Complement C1q subcomponent subunit B (C1qb) in Rattus norvegicus [P31721]

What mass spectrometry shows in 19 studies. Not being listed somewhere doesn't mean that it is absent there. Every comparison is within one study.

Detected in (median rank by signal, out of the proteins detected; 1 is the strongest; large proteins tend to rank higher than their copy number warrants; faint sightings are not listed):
  blood plasma  no. 120 of 670 (2 studies)
  cerebrospinal fluid  no. 190 of 730 (2 studies, 140 to 240)
  biotube graft  no. 590 of 1600 (1 study)
  cochlea  no. 730 of 2000 (1 study)
  spinal cord  no. 1600 of 6200 (3 studies, 790 to 1800)
  brain  no. 2800 of 6100 (2 studies, 710 to 4800)
  liver  no. 2400 of 4100 (1 study)
  left atrium  no. 3000 of 5600 (1 study)
  heart  no. 3000 of 5400 (2 studies, 2300 to 3700)
  right atrium  no. 3400 of 5700 (1 study)
  lung  no. 4300 of 7600 (2 studies, 3200 to 5500)
  right ventricle  no. 3700 of 5300 (1 study)

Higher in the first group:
  MCAO with 7 days reperfusion vs sham — right cerebral cortex of adult rats — 2.8-fold (n=4)
  MCAO with 14 days reperfusion vs sham — right cerebral cortex of adult rats — 2.1-fold (n=4)
  4 h after 13.5 min ischemia-reperfusion vs early time point, without preconditioning — left ventricular myocardium of adult male Sprague-Dawley rats — 2.1-fold (n=8)
  NHE6 knockout vs wild type — hippocampus of young (1.5-month-old) male rats — 1.9-fold (n=7)
  NHE6 knockout vs wild type — hippocampus of 8.5-month-old male rats — 2.2-fold (n=7)
  3 h after oleic acid vs before treatment — lung tissue of rats — 3.1-fold (n=3)
  24 h after oleic acid vs before treatment — lung tissue of rats — 1.7-fold (n=3)
  cryoapplication spinal cord injury site vs intact (15 h) — spinal cord of adult Sprague-Dawley rats — 3.1-fold (n=2)

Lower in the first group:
  ischemic preconditioning vs no preconditioning, 4 h after reperfusion from 13.5 min ischemia — left ventricular myocardium of adult male Sprague-Dawley rats — 1.6-fold (n=8)

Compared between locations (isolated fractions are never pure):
  left atrium vs left ventricle — heart tissue of rats — 2.2-fold higher (n=3)